# Plasmodium falciparum PF3D7_1217200 – Multiple RNA-binding domain-containing protein 1, putative

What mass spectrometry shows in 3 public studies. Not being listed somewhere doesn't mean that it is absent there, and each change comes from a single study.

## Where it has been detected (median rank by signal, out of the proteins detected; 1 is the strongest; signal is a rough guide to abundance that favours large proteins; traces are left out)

- cultured cells; no. 1400 of 3800 (2 studies, 1200 to 1500)
- asexual blood stage (Plasmodium falciparum with Homo sapiens); no. 2000 of 5900 (1 study)
- gametocytes; no. 1900 of 4300 (1 study)